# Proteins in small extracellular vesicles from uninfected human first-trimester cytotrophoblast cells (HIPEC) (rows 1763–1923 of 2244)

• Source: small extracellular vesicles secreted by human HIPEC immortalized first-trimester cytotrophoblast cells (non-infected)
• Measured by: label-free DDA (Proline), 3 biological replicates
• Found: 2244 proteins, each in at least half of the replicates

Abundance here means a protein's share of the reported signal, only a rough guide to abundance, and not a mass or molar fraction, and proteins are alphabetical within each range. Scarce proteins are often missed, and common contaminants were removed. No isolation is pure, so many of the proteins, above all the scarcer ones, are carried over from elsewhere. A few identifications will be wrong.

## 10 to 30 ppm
• ACADS (Short-chain specific acyl-CoA dehydrogenase, mitochondrial) [P16219]; known location: mitochondrion
• ACBD3 (Golgi resident protein GCP60) [Q9H3P7]; known location: Golgi and mitochondrion
• ACTL6A (Actin-like protein 6A) [O96019]; known location: nucleus
• ADCY9 (Adenylate cyclase type 9) [O60503]; known location: cell membrane
• ADGRG1 (Adhesion G-protein coupled receptor G1) [Q9Y653]; known location: cell membrane and secreted
• ADPRHL2 (Poly(ADP-ribose) glycohydrolase ARH3) [ARHL2_HUMAN]
• AIMP1 (Aminoacyl tRNA synthase complex-interacting multifunctional protein 1) [Q12904]; known location: nucleus and cytoplasm
• ANTXR1 (Anthrax toxin receptor 1) [Q9H6X2]; known location: cell membrane and cell projection
• API5 (Apoptosis inhibitor 5) [Q9BZZ5]; known location: nucleus and cytoplasm
• ARFGEF3 (Brefeldin A-inhibited guanine nucleotide-exchange protein 3) [Q5TH69]; known location: cytoplasm and cytoplasmic vesicle
• ATAD3A (ATPase family AAA domain-containing protein 3A) [Q9NVI7]; known location: mitochondrion
• ATL1 (Atlastin-1) [Q8WXF7]; known location: endoplasmic reticulum and Golgi
• ATP6V1E1 (V-type proton ATPase subunit E 1) [P36543]; known location: apical cell membrane and cytoplasmic vesicle
• AZGP1 (Zinc-alpha-2-glycoprotein) [P25311]; known location: secreted
• CAPN7 (Calpain-7) [Q9Y6W3]; known location: nucleus
• CBX1 (Chromobox protein homolog 1) [P83916]; known location: nucleus
• CCDC80 (Coiled-coil domain-containing protein 80) [Q76M96]; known location: secreted and extracellular space
• CCNYL1 (Cyclin-Y-like protein 1) [Q8N7R7]; known location: cell membrane
• CCS (Copper chaperone for superoxide dismutase) [O14618]; known location: cytoplasm
• CDK2 (Cyclin-dependent kinase 2) [P24941]; known location: cytoplasm and cytoskeleton
• CENPV (Centromere protein V) [Q7Z7K6]; known location: chromosome and centromere
• CHORDC1 (Cysteine and histidine-rich domain-containing protein 1) [Q9UHD1]
• CLEC11A (C-type lectin domain family 11 member A) [Q9Y240]; known location: cytoplasm and secreted
• CLIC2 (Chloride intracellular channel protein 2) [O15247]; known location: cytoplasm and membrane
• CLINT1 (Clathrin interactor 1) [Q14677]; known location: cytoplasm and perinuclear region
• CNDP2 (Cytosolic non-specific dipeptidase) [Q96KP4]; known location: cytoplasm
• COBLL1 (Cordon-bleu protein-like 1) [Q53SF7]
• COL1A2 (Collagen alpha-2(I) chain) [P08123]; known location: secreted and extracellular space
• COMT (Catechol O-methyltransferase) [P21964]; known location: cytoplasm and cell membrane
• CRYAB (Alpha-crystallin B chain) [P02511]; known location: cytoplasm and nucleus
• CTDSP1 (Carboxy-terminal domain RNA polymerase II polypeptide A small phosphatase 1) [Q9GZU7]; known location: nucleus
• DAD1 (Dolichyl-diphosphooligosaccharide--protein glycosyltransferase subunit DAD1) [P61803]; known location: endoplasmic reticulum
• DCBLD2 (Discoidin, CUB and LCCL domain-containing protein 2) [Q96PD2]; known location: membrane
• DCUN1D1 (DCN1-like protein 1) [Q96GG9]; known location: nucleus and cytoplasm
• DCUN1D3 (DCN1-like protein 3) [Q8IWE4]; known location: cell membrane and cytoplasm
• DHX30 (ATP-dependent RNA helicase DHX30) [Q7L2E3]; known location: cytoplasm and mitochondrion
• DNM1 (Dynamin-1) [Q05193]; known location: cell membrane and membrane
• DUSP3 (Dual specificity protein phosphatase 3) [P51452]; known location: nucleus and cytoplasm
• ECE1 (Endothelin-converting enzyme 1) [P42892]; known location: cell membrane
• EIF2B3 (Translation initiation factor eIF2B subunit gamma) [Q9NR50]; known location: cytoplasm and cytosol
• EIF4B (Eukaryotic translation initiation factor 4B) [P23588]
• EIF4H (Eukaryotic translation initiation factor 4H) [Q15056]; known location: cytoplasm and perinuclear region
• ELMO2 (Engulfment and cell motility protein 2) [Q96JJ3]; known location: cytoplasm and cytosol
• EMC7 (Endoplasmic reticulum membrane protein complex subunit 7) [Q9NPA0]; known location: endoplasmic reticulum
• ERBB2 (Receptor tyrosine-protein kinase erbB-2) [P04626]; known location: cell membrane and cell projection
• ERLIN1 (Erlin-1) [O75477]; known location: endoplasmic reticulum
• EXOC5 (Exocyst complex component 5) [O00471]; known location: cytoplasm and midbody
• FAT4 (Protocadherin Fat 4) [Q6V0I7]; known location: membrane
• FNBP1 (Formin-binding protein 1) [Q96RU3]; known location: cytoplasm and cytoskeleton
• FUBP3 (Far upstream element-binding protein 3) [Q96I24]; known location: nucleus
• FZD7 (Frizzled-7) [O75084]; known location: cell membrane and endosome membrane
• GABARAPL2 (Gamma-aminobutyric acid receptor-associated protein-like 2) [P60520]; known location: cytoplasmic vesicle and autophagosome
• GNPDA1 (Glucosamine-6-phosphate deaminase 1) [P46926]; known location: cytoplasm
• GOLT1B (Vesicle transport protein GOT1B) [Q9Y3E0]; known location: Golgi
• GPC4 (Glypican-4) [O75487]; known location: cell membrane and secreted
• GRWD1 (Glutamate-rich WD repeat-containing protein 1) [Q9BQ67]; known location: nucleus and nucleolus
• GSK3B (Glycogen synthase kinase-3 beta) [P49841]; known location: cytoplasm and nucleus
• GSTM2 (Glutathione S-transferase Mu 2) [P28161]; known location: cytoplasm
• GYS1 (Glycogen [starch] synthase, muscle) [P13807]
• HADH (Hydroxyacyl-coenzyme A dehydrogenase, mitochondrial) [Q16836]; known location: mitochondrion
• HBS1L (HBS1-like protein) [Q9Y450]; known location: cytoplasm
• HSP90AB4P (Putative heat shock protein HSP 90-beta 4) [Q58FF6]; known location: cytoplasm
• IGF2BP2 (Insulin-like growth factor 2 mRNA-binding protein 2) [Q9Y6M1]; known location: nucleus and cytoplasm
• IPO4 (Importin-4) [Q8TEX9]; known location: cytoplasm and nucleus
• KIF2A (Kinesin-like protein KIF2A) [O00139]; known location: cytoplasm and cytoskeleton
• KRIT1 (Krev interaction trapped protein 1) [O00522]; known location: cytoplasm and cytoskeleton
• LAMTOR2 (Ragulator complex protein LAMTOR2) [Q9Y2Q5]; known location: late endosome membrane and lysosome
• LAMTOR4 (Ragulator complex protein LAMTOR4) [Q0VGL1]; known location: lysosome
• LANCL2 (LanC-like protein 2) [Q9NS86]; known location: nucleus and cytoplasm
• LMO7 (LIM domain only protein 7) [Q8WWI1]
• LRRC40 (Leucine-rich repeat-containing protein 40) [Q9H9A6]
• LSM8 (U6 snRNA-associated Sm-like protein LSm8) [O95777]; known location: nucleus
• MAN1A1 (Mannosyl-oligosaccharide 1,2-alpha-mannosidase IA) [P33908]; known location: Golgi
• MAP3K20 (Mitogen-activated protein kinase kinase kinase 20) [Q9NYL2]; known location: cytoplasm and nucleus
• MARK3 (MAP/microtubule affinity-regulating kinase 3) [P27448]; known location: cell membrane and cell projection
• MAT2B (Methionine adenosyltransferase 2 subunit beta) [Q9NZL9]
• MCMBP (Mini-chromosome maintenance complex-binding protein) [Q9BTE3]; known location: nucleus
• MGRN1 (E3 ubiquitin-protein ligase MGRN1) [O60291]; known location: early endosome and cytoplasm
• MICALL1 (MICAL-like protein 1) [Q8N3F8]; known location: recycling endosome membrane and late endosome membrane
• MKRN2 (E3 ubiquitin-protein ligase makorin-2) [Q9H000]; known location: cytoplasm and nucleus
• MX1 (Interferon-induced GTP-binding protein Mx1) [P20591]; known location: cytoplasm and endoplasmic reticulum
• NCDN (Neurochondrin) [Q9UBB6]; known location: cytoplasm and cytosol
• NCK1 (SH2/SH3 adapter protein NCK1) [P16333]; known location: cytoplasm and endoplasmic reticulum
• NDRG1 (Protein NDRG1) [Q92597]; known location: cytoplasm and cytosol
• NIT1 (Deaminated glutathione amidase) [Q86X76]; known location: mitochondrion and cytoplasm
• NOLC1 (Nucleolar and coiled-body phosphoprotein 1) [Q14978]; known location: nucleus and nucleolus
• NPEPL1 (Probable aminopeptidase NPEPL1) [Q8NDH3]
• NRDC (Nardilysin) [O43847]; known location: mitochondrion and cell projection
• OSBP (Oxysterol-binding protein 1) [P22059]; known location: cytoplasm and cytosol
• OSBPL8 (Oxysterol-binding protein-related protein 8) [Q9BZF1]; known location: endoplasmic reticulum and nucleus
• PARVB (Beta-parvin) [Q9HBI1]; known location: cell junction and focal adhesion
• PCDHGA11 (Protocadherin gamma-A11) [Q9Y5H2]; known location: cell membrane
• PIP4K2A (Phosphatidylinositol 5-phosphate 4-kinase type-2 alpha) [P48426]; known location: cell membrane and nucleus
• PIP4K2C (Phosphatidylinositol 5-phosphate 4-kinase type-2 gamma) [Q8TBX8]; known location: endoplasmic reticulum and cytoplasm
• PIP4P1 (Type 1 phosphatidylinositol 4,5-bisphosphate 4-phosphatase) [Q86T03]; known location: late endosome membrane and lysosome
• PIP5K1C (Phosphatidylinositol 4-phosphate 5-kinase type-1 gamma) [O60331]; known location: cell membrane and endomembrane system
• POLR2H (DNA-directed RNA polymerases I, II, and III subunit RPABC3) [P52434]; known location: nucleus and nucleolus
• PPFIBP1 (Liprin-beta-1) [Q86W92]; known location: cytoplasm and cell cortex
• PPP1R7 (Protein phosphatase 1 regulatory subunit 7) [Q15435]; known location: nucleus
• PRAF2 (PRA1 family protein 2) [O60831]; known location: endosome membrane
• PRAG1 (Inactive tyrosine-protein kinase PRAG1) [Q86YV5]; known location: cytoplasm and cell junction
• PRPF31 (U4/U6 small nuclear ribonucleoprotein Prp31) [Q8WWY3]; known location: nucleus and cajal body
• PRPF38A (Pre-mRNA-splicing factor 38A) [Q8NAV1]; known location: nucleus
• PRPF4 (U4/U6 small nuclear ribonucleoprotein Prp4) [O43172]; known location: nucleus
• PSEN1 (Presenilin-1) [P49768]; known location: endoplasmic reticulum and Golgi
• PTMA (Prothymosin alpha) [P06454]; known location: nucleus
• PUF60 (Poly(U)-binding-splicing factor PUF60) [Q9UHX1]; known location: nucleus
• RAB24 (Ras-related protein Rab-24) [Q969Q5]; known location: cytoplasm and cytosol
• RAB32 (Ras-related protein Rab-32) [Q13637]; known location: mitochondrion and cytoplasmic vesicle
• RAB39A (Ras-related protein Rab-39A) [Q14964]; known location: cell membrane and cytoplasmic vesicle
• RALB (Ras-related protein Ral-B) [P11234]; known location: cell membrane and midbody
• RANBP6 (Ran-binding protein 6) [O60518]; known location: cytoplasm and nucleus
• RBM4 (RNA-binding protein 4) [Q9BWF3]; known location: nucleus and nucleolus
• RBM4B (RNA-binding protein 4B) [Q9BQ04]; known location: nucleus and nucleolus
• RCC1 (Regulator of chromosome condensation) [P18754]; known location: nucleus and chromosome
• RCN3 (Reticulocalbin-3) [Q96D15]; known location: endoplasmic reticulum
• RFC2 (Replication factor C subunit 2) [P35250]; known location: nucleus
• RFC5 (Replication factor C subunit 5) [P40937]; known location: nucleus
• RHOD (Rho-related GTP-binding protein RhoD) [O00212]; known location: cell membrane and early endosome
• RIPOR1 (Rho family-interacting cell polarization regulator 1) [Q6ZS17]; known location: cytoplasm and Golgi
• SAP18 (Histone deacetylase complex subunit SAP18) [O00422]; known location: nucleus and cytoplasm
• SCAF4 (Splicing factor, arginine/serine-rich 15) [SFR15_HUMAN]
• SCP2 (Non-specific lipid-transfer protein) [NLTP_HUMAN]
• SEC24A (Protein transport protein Sec24A) [O95486]; known location: cytoplasmic vesicle and copii-coated vesicle membrane
• SEC24D (Protein transport protein Sec24D) [O94855]; known location: cytoplasmic vesicle and copii-coated vesicle membrane
• SEPHS1 (Selenide, water dikinase 1) [P49903]; known location: cell membrane and nucleus
• SF1 (Splicing factor 1) [Q15637]; known location: nucleus
• SH3GLB1 (Endophilin-B1) [Q9Y371]; known location: cytoplasm and Golgi
• SLC25A11 (Mitochondrial 2-oxoglutarate/malate carrier protein) [Q02978]; known location: mitochondrion
• SLC29A1 (Equilibrative nucleoside transporter 1) [Q99808]; known location: basolateral cell membrane and apical cell membrane
• SLC6A8 (Sodium- and chloride-dependent creatine transporter 1) [P48029]; known location: cell membrane and apical cell membrane
• SMAD5 (Mothers against decapentaplegic homolog 5) [Q99717]; known location: cytoplasm and nucleus
• SNRPC (U1 small nuclear ribonucleoprotein C) [P09234]; known location: nucleus
• SRP68 (Signal recognition particle subunit SRP68) [Q9UHB9]; known location: cytoplasm and nucleus
• SRPRA (Signal recognition particle receptor subunit alpha) [P08240]; known location: endoplasmic reticulum
• SRSF2 (Serine/arginine-rich splicing factor 2) [Q01130]; known location: nucleus and nucleoplasm
• STMN1 (Stathmin) [P16949]; known location: cytoplasm and cytoskeleton
• STT3B (Dolichyl-diphosphooligosaccharide--protein glycosyltransferase subunit STT3B) [Q8TCJ2]; known location: endoplasmic reticulum
• STX7 (Syntaxin-7) [O15400]; known location: early endosome membrane
• TAB1 (TGF-beta-activated kinase 1 and MAP3K7-binding protein 1) [Q15750]; known location: cytoplasm and cytosol
• TCERG1 (Transcription elongation regulator 1) [O14776]; known location: nucleus
• TCIRG1 (V-type proton ATPase 116 kDa subunit a 3) [Q13488]; known location: membrane
• TGFBI (Transforming growth factor-beta-induced protein ig-h3) [Q15582]; known location: secreted and extracellular space
• THBS4 (Thrombospondin-4) [P35443]; known location: endoplasmic reticulum and sarcoplasmic reticulum
• TM9SF1 (Transmembrane 9 superfamily member 1) [O15321]; known location: lysosome and cytoplasmic vesicle
• TMED1 (Transmembrane emp24 domain-containing protein 1) [Q13445]; known location: cell membrane and endoplasmic reticulum
• TMEM106B (Transmembrane protein 106B) [Q9NUM4]; known location: late endosome membrane and lysosome
• TMEM2 (Cell surface hyaluronidase) [TMEM2_HUMAN]
• TMPO (Lamina-associated polypeptide 2, isoform alpha) [P42166]; known location: nucleus and chromosome
• TNIK (TRAF2 and NCK-interacting protein kinase) [Q9UKE5]; known location: nucleus and cytoplasm
• TNS3 (Tensin-3) [Q68CZ2]; known location: cell junction and focal adhesion
• TOMM22 (Mitochondrial import receptor subunit TOM22 homolog) [Q9NS69]; known location: mitochondrion
• TOP1 (DNA topoisomerase 1) [P11387]; known location: nucleus and nucleolus
• TRA2B (Transformer-2 protein homolog beta) [P62995]; known location: nucleus
• TSPAN5 (Tetraspanin-5) [P62079]; known location: cell membrane
• UBAP1 (Ubiquitin-associated protein 1) [Q9NZ09]; known location: cytoplasm and cytosol
• UBASH3B (Ubiquitin-associated and SH3 domain-containing protein B) [Q8TF42]; known location: cytoplasm and nucleus
• UBTD1 (Ubiquitin domain-containing protein 1) [Q9HAC8]
• UNC119B (Protein unc-119 homolog B) [A6NIH7]; known location: cell projection and cilium
• WDR5 (WD repeat-containing protein 5) [P61964]; known location: nucleus
• ZZEF1 (Zinc finger ZZ-type and EF-hand domain-containing protein 1) [O43149]